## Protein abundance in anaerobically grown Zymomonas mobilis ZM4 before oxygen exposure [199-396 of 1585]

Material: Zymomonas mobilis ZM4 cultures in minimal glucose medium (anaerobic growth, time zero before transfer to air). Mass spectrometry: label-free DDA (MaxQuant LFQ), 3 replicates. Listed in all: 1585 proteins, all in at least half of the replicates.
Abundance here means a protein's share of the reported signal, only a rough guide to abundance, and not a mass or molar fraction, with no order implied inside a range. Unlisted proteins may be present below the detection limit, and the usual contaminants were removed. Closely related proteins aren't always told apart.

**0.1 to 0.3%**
* Ornithine carbamoyltransferase (OTCase) (EC 2.1.3.3) (argF)
* Argininosuccinate lyase (argH)
* ATP-dependent Clp protease proteolytic subunit (clpP)
* 1-deoxy-D-xylulose 5-phosphate reductoisomerase (dxr)
* ATP-dependent zinc metalloprotease FtsH (EC 3.4.24.-) (ftsH)
* Protein GrpE (grpE)
* 4-hydroxy-3-methylbut-2-enyl diphosphate reductase (ispH)
* 2-dehydro-3-deoxyphosphooctonate aldolase (kdsA)
* Elongation factor 4 (lepA)
* 3-isopropylmalate dehydratase large subunit (leuC)
* Pyruvate dehydrogenase E1 component subunit beta (pdhB)
* Pyridoxine/pyridoxamine 5'-phosphate oxidase (pdxH)
* Large ribosomal subunit protein uL29 (rpmC)
* Large ribosomal subunit protein bL33 (rpmG)
* RNA polymerase sigma factor RpoD (Sigma-70) (rpoD)
* Succinate--CoA ligase [ADP-forming] subunit beta (sucC)
* Short-chain dehydrogenase/reductase SDR (ZMO0169)
* Short-chain dehydrogenase/reductase SDR (ZMO0318)
* ATP-dependent Clp protease, ATP-binding subunit clpA (ZMO0405)
* Acyl-CoA dehydrogenase domain protein (ZMO0485)
* AMP-dependent synthetase and ligase (ZMO0704)
* Cytoplasmic protein (ZMO0857)
* Sugar-phosphate isomerase, RpiB/LacA/LacB family (EC 5.3.1.26) (ZMO1200)
* 3-oxoacyl-(Acyl-carrier-protein) reductase (ZMO1222)
* Aminopeptidase N (ZMO1345)
* Uncharacterized protein (ZMO1468)
* Electron transfer flavoprotein alpha subunit (ZMO1479)
* Electron transfer flavoprotein alpha/beta-subunit (ZMO1480)

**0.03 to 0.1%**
* Alcohol dehydrogenase 1 (adhA)
* Adenylate kinase (adk)
* Acetylglutamate kinase (argB)
* 3-phosphoshikimate 1-carboxyvinyltransferase (aroA)
* ATP synthase subunit b (ATP synthase F(0) sector subunit b) (ATPase subunit I) (F-type ATPase subunit b) (F-ATPase subunit b) (atpF)
* Outer membrane protein assembly factor BamA (bamA)
* Carbamoyl phosphate synthase small chain (carA)
* Sulfate adenylyltransferase subunit 1 (EC 2.7.7.4) (ATP-sulfurylase large subunit) (Sulfate adenylate transferase) (SAT) (cysN)
* Cysteine--tRNA ligase (cysS)
* 4-hydroxy-tetrahydrodipicolinate synthase (dapA)
* D-alanine--D-alanine ligase (ddl)
* GTPase Der (GTP-binding protein EngA) (der)
* 1-deoxy-D-xylulose-5-phosphate synthase 2 (dxs2)
* Elongation factor P (efp)
* 3-oxoacyl-[acyl-carrier-protein] synthase 3 (EC 2.3.1.180) (3-oxoacyl-[acyl-carrier-protein] synthase III) (Beta-ketoacyl-ACP synthase III) (KAS III) (fabH)
* Signal recognition particle protein (Fifty-four homolog) (ffh)
* Ribosome-recycling factor (frr)
* Glutamine--fructose-6-phosphate aminotransferase [isomerizing] (glmS)
* Glutamate--tRNA ligase 1 (gltX1)
* Glycine--tRNA ligase alpha subunit (glyQ)
* Transcription elongation factor GreA (greA)
* 1-(5-phosphoribosyl)-5-[(5-phosphoribosylamino)methylideneamino] imidazole-4-carboxamide isomerase (hisA)
* Histidinol-phosphate aminotransferase (hisC)
* Phosphoribosyl-ATP pyrophosphatase (hisE)
* ATP phosphoribosyltransferase (hisG)
* Histidine--tRNA ligase (EC 6.1.1.21) (Histidyl-tRNA synthetase) (HisRS) (hisS)
* Hydroxysqualene synthase (hpnC)
* Translation initiation factor IF-1 (infA)
* Translation initiation factor IF-3 (infC)
* Diaminopimelate decarboxylase (lysA)
* Lysine--tRNA ligase (EC 6.1.1.6) (Lysyl-tRNA synthetase) (LysRS) (lysS)
* Methionine aminopeptidase (MAP) (MetAP) (EC 3.4.11.18) (Peptidase M) (map)
* Methionine--tRNA ligase (EC 6.1.1.10) (Methionyl-tRNA synthetase) (MetRS) (metG)
* UDP-N-acetylglucosamine 1-carboxyvinyltransferase (murA)
* UDP-N-acetylenolpyruvoylglucosamine reductase (murB)
* UDP-N-acetylmuramate--L-alanine ligase (murC)
* UDP-N-acetylmuramoyl-L-alanyl-D-glutamate--2,6-diaminopimelate ligase (murE)
* UDP-N-acetylglucosamine--N-acetylmuramyl-(pentapeptide) pyrophosphoryl-undecaprenol N-acetylglucosamine transferase (murG)
* DNA mismatch repair protein MutS (mutS)
* Quinolinate synthase A (EC 2.5.1.72) (nadA)
* N utilization substance protein B homolog (Protein NusB) (nusB)
* Pyruvate dehydrogenase E1 component subunit alpha (pdhA)
* Dihydrolipoyllysine-residue acetyltransferase component of pyruvate dehydrogenase complex (pdhC)
* Pyridoxine 5'-phosphate synthase (pdxJ)
* Phenylalanine--tRNA ligase alpha subunit (pheS)
* Inorganic pyrophosphatase (EC 3.6.1.1) (Pyrophosphate phospho-hydrolase) (PPase) (ppa)
* Polyphosphate kinase (EC 2.7.4.1) (ATP-polyphosphate phosphotransferase) (Polyphosphoric acid kinase) (ppk)
* Peptide chain release factor 2 (RF-2) (prfB)
* Gamma-glutamyl phosphate reductase (proA)
* Phosphate import ATP-binding protein PstB (pstB)
* Phosphoribosylamine--glycine ligase (purD)
* N5-carboxyaminoimidazole ribonucleotide synthase (N5-CAIR synthase) (EC 6.3.4.18) (5-(carboxyamino)imidazole ribonucleotide synthetase) (purK)
* Phosphoribosylformylglycinamidine cyclo-ligase (EC 6.3.3.1) (AIR synthase) (AIRS) (Phosphoribosyl-aminoimidazole synthetase) (purM)
* Phosphoribosylformylglycinamidine synthase subunit PurQ (purQ)
* Phosphoribosylformylglycinamidine synthase subunit PurS (purS)
* Aspartate carbamoyltransferase catalytic subunit (pyrB)
* Orotate phosphoribosyltransferase (OPRT) (OPRTase) (EC 2.4.2.10) (pyrE)
* Uridylate kinase (pyrH)
* 3,4-dihydroxy-2-butanone 4-phosphate synthase (DHBP synthase) (EC 4.1.99.12) (ribB)
* Large ribosomal subunit protein bL21 (rplU)
* Large ribosomal subunit protein bL35 (rpmI)
* Serine--tRNA ligase (serS)
* Succinate--CoA ligase (sucD)
* Thiamine-phosphate synthase (TP synthase) (TPS) (EC 2.5.1.3) (Thiamine-phosphate pyrophosphorylase) (TMP pyrophosphorylase) (TMP-PPase) (thiE)
* Thiazole synthase (thiG)
* DNA topoisomerase 1 (topA)
* Anthranilate synthase component 1 (EC 4.1.3.27) (trpE)
* Tryptophan--tRNA ligase (EC 6.1.1.2) (Tryptophanyl-tRNA synthetase) (TrpRS) (trpS)
* Tyrosine--tRNA ligase (tyrS)
* UvrABC system protein A (uvrA)
* Short-chain dehydrogenase/reductase SDR (ZMO0090)
* Dihydroorotate dehydrogenase (ZMO0120)
* S1/P1 nuclease (ZMO0127)
* TonB-dependent receptor (ZMO0128)
* L-aspartate oxidase (EC 1.4.3.16) (ZMO0144)
* Probable transcriptional regulatory protein ZMO0153 (ZMO0153)
* D-isomer specific 2-hydroxyacid dehydrogenase NAD-binding protein (ZMO0157)
* Transketolase (ZMO0176)
* Methyl-accepting chemotaxis sensory transducer (ZMO0202)
* 4Fe-4S ferredoxin iron-sulfur binding domain protein (ZMO0220)
* H+transporting two-sector ATPase delta/epsilon subunit (ZMO0242)
* Endoribonuclease L-PSP (ZMO0251)
* Two component transcriptional regulator, winged helix family (ZMO0257)
* Sulfurtransferase (ZMO0327)
* Peptidase U62 modulator of DNA gyrase (ZMO0344)
* Cell shape determining protein, MreB/Mrl family (ZMO0355)
* GcrA cell cycle regulator (ZMO0407)
* ATP12 ATPase (ZMO0441)
* Ancillary SecYEG translocon subunit/Cell division coordinator CpoB TPR domain-containing protein (ZMO0449)
* Riboflavin synthase, alpha subunit (ZMO0475)
* FAS1-like dehydratase domain-containing protein (ZMO0486)
* Peptidase M24 (ZMO0491)
* Glucose sorbosone dehydrogenase (ZMO0558)
* Orotidine 5'-phosphate decarboxylase (EC 4.1.1.23) (ZMO0587)
* CRISPR-associated protein, Csy3 family (ZMO0684)
* OsmC family protein (ZMO0693)
* 3'(2'),5'-bisphosphate nucleotidase (ZMO0734)
* Acetyl-CoA carboxylase, biotin carboxylase (ZMO0735)
* CsbD family protein (ZMO0740)
* Cysteine synthase (EC 2.5.1.47) (ZMO0748)
* Glutaredoxin 3 (ZMO0753)
* TPR repeat-containing protein (ZMO0756)
* Peptidyl-prolyl cis-trans isomerase (PPIase) (EC 5.2.1.8) (ZMO0773)
* Dihydroorotase (EC 3.5.2.3) (ZMO0792)
* Leucyl aminopeptidase (EC 3.4.11.1) (ZMO0806)
* Nucleotide sugar dehydrogenase (EC 1.1.1.22) (ZMO0819)
* Sporulation domain protein (ZMO0844)
* Porin (ZMO0847)
* Hopanoid biosynthesis associated membrane protein HpnM (ZMO0876)
* Periplasmic glucan biosynthesis protein MdoG (ZMO0905)
* Polysaccharide export protein (ZMO0911)
* 2-nitropropane dioxygenase, NPD (ZMO0917)
* Aldose 1-epimerase (ZMO0945)
* Aldo/keto reductase (ZMO0976)
* Late embryogenesis abundant protein (ZMO0994)
* SapC family protein (ZMO1009)
* Anaerobic ribonucleoside-triphosphate reductase (ZMO1025)
* Ribonucleoside-diphosphate reductase (EC 1.17.4.1) (ZMO1039)
* Superoxide dismutase (EC 1.15.1.1) (ZMO1060)
* Serine-type D-Ala-D-Ala carboxypeptidase (EC 3.4.16.4) (ZMO1089)
* Thioredoxin (ZMO1097)
* Nucleotidyl transferase (ZMO1100)
* Two component, sigma54 specific, transcriptional regulator, Fis family (ZMO1124)
* Carbonic anhydrase (EC 4.2.1.1) (Carbonate dehydratase) (ZMO1133)
* Acetolactate synthase, small subunit (ZMO1140)
* Thioredoxin reductase (EC 1.8.1.9) (ZMO1142)
* Electron-transferring-flavoprotein dehydrogenase (EC 1.5.5.1) (ZMO1184)
* Malonyl CoA-acyl carrier protein transacylase (EC 2.3.1.39) (ZMO1223)
* 8-amino-7-oxononanoate synthase (EC 2.3.1.47) (ZMO1270)
* Threonine dehydratase (ZMO1275)
* Uncharacterized protein (ZMO1300)
* BMFP domain-containing protein YqiC (ZMO1305)
* Histidine kinase (ZMO1323)
* Aromatic amino acid beta-eliminating lyase/threonine aldolase (ZMO1347)
* Agmatine deiminase (EC 3.5.3.12) (ZMO1369)
* NAD-dependent epimerase/dehydratase (ZMO1374)
* Gamma-glutamyltransferase (EC 2.3.2.2) (ZMO1388)
* Uncharacterized protein (ZMO1396)
* Response regulator receiver protein (ZMO1405)
* Inositol monophosphatase (ZMO1409)
* Bacterioferritin (EC 1.16.3.1) (ZMO1410)
* Outer membrane protein beta-barrel domain-containing protein (ZMO1491)
* Histidine triad (HIT) protein (ZMO1498)
* TonB-dependent receptor (ZMO1522)
* Efflux transporter, RND family, MFP subunit (ZMO1529)
* Single-stranded DNA-binding protein (SSB) (ZMO1542)
* Cobalt chelatase, pCobS small subunit (EC 6.6.1.2) (ZMO1544)
* Bacterioferritin (EC 1.16.3.1) (ZMO1586)
* Peptidase M61 domain protein (ZMO1593)
* GatB/YqeY domain-containing protein (ZMO1619)
* 2-nitropropane dioxygenase NPD (ZMO1652)
* tRNA synthetase class II (G H P and S) (ZMO1686)
* Thioredoxin domain protein (ZMO1705)
* Biopolymer transport protein ExbD/TolR (ZMO1715)
* TonB family protein (ZMO1717)
* Alkyl hydroperoxide reductase/ Thiol specific antioxidant/ Mal allergen (ZMO1732)
* Aldehyde Dehydrogenase (ZMO1754)
* UTP--glucose-1-phosphate uridylyltransferase (EC 2.7.7.9) (UDP-glucose pyrophosphorylase) (ZMO1767)
* Antibiotic biosynthesis monooxygenase (ZMO1780)
* Oxidoreductase domain protein (ZMO1844)
* Beta-lactamase domain protein (ZMO1866)
* Delta-aminolevulinic acid dehydratase (EC 4.2.1.24) (ZMO1879)
* PfkB domain protein (ZMO1895)
* Peptidase U32 (ZMO1925)
* Protease 4 (EC 3.4.21.-) (Endopeptidase IV) (Protease IV) (Signal peptide peptidase) (ZMO1927)
* N-6 DNA methylase (ZMO1934)
* Malate dehydrogenase (Oxaloacetate-decarboxylating) (EC 1.1.1.38) (ZMO1955)
* Citrate synthase (ZMO1963)
* Alcohol dehydrogenase GroES domain protein (ZMO1993)
* ComF family protein (ZMO2015)